## si:dkey-98f17.5 (Si:dkey-98f17.5), Danio rerio [B3DHW7]

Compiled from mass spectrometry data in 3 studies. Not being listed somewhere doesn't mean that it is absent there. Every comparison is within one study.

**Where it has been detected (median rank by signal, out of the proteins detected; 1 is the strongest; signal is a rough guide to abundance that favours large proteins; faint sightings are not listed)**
• sperm | rank 1000 of 4700 (1 study)
• larval trunk | rank 4000 of 5700 (1 study)

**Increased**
• day 28 (late stationary phase) vs day 4 (early exponential phase) [zebrafish PAC2 embryonic cell line cultured cells]: 2.7× (n=3)
• day 18 (early stationary phase) vs day 7 (mid-exponential phase) [zebrafish PAC2 embryonic cell line cultured cells]: 1.9× (n=3)